INAFM2 (Putative transmembrane protein INAFM2) in Homo sapiens

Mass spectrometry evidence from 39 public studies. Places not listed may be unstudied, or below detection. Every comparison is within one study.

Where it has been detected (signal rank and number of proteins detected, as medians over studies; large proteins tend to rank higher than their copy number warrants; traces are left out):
  urine — rank 210 of 1000 (12 studies, middle half 130 to 510)
  cerebrospinal fluid — rank 310 of 900 (7 studies, 100 to 480)
  platelets — rank 870 of 3800 (2 studies, 820 to 920)
  peripheral blood mononuclear cells — rank 3100 of 6500 (2 studies, 2400 to 3900)
  blood platelets — rank 2900 of 4100 (1 study)
  HEL cells — rank 3700 of 5500 (1 study)
  iPSC-derived cardiomyocytes — rank 5400 of 11000 (1 study)
  SEM cells — rank 4700 of 8100 (1 study)
  22Rv1 cells — rank 4500 of 7300 (1 study)
  mobilized peripheral blood CD34+ cells — rank 5100 of 8300 (1 study)
  JJN-3 cells — rank 5600 of 8400 (1 study)
  leukemic stem/progenitor cells — rank 5400 of 7800 (1 study)
  HaCaT cells — rank 5600 of 8400 (1 study)
  prefrontal cortex — rank 5800 of 8500 (1 study)

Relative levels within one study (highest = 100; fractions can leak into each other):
  HCC1937 cells 100, HCC1599 cells 66, SUM185PE cells 66, HCC2157 cells 53, down to BT-549 cells 31
  NALM-16 cells 100, RCH-ACV cells 98, 697 cells 98, NALL-1 cells 93, down to CCRF-SB cells 24

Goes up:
  doxycycline-induced EWSR1-FLI1 knockdown vs untreated [human A673 Ewing sarcoma cells with doxycycline-inducible EWSR1-FLI1 shRNA]: 1.6× (n=3)
  Torin plus ATR inhibitor vs Torin alone [cultured human cells (FamB set)]: 2× (n=4)
  doxycycline-induced EWSR1-FLI1 knockdown vs untreated [human EW-22 Ewing sarcoma cells with doxycycline-inducible EWSR1-FLI1 shRNA]: 1.9× (n=3)
  doxycycline-induced EWSR1-FLI1 knockdown vs untreated [human RH-1 Ewing sarcoma cells with doxycycline-inducible EWSR1-FLI1 shRNA]: 1.9× (n=3)

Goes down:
  Torin vs DMSO [cultured human cells (FamC set)]: 1.3× (n=4)
  narciclasine (24 h) vs DMSO [human HMC3 microglial cells]: quantified only in DMSO control (n=3)
  serum starvation (0.01% FBS, 1 day) vs complete medium [proliferative early-passage human IMR90 lung fibroblasts]: 2.1× (n=3)
  10 µM TCBPA vs DMSO (8 days) [in vitro differentiated human SGBS adipocytes]: 3× (n=4)
  CKD stage 5 vs healthy controls [urine of adult people]: 3.8× (n=6)
  CKD stage 5 vs CKD stage 1 [urine of adult people]: 4.9× (n=9)
  recipients 4 weeks after transplantation vs donors before transplantation [urine of people in living kidney transplantation]: 2.3× (n=23)

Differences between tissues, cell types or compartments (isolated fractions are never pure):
  extracellular vesicles vs input CSF [Homo sapiens cerebrospinal fluid]: quantified only in input CSF (n=2, technical repeats)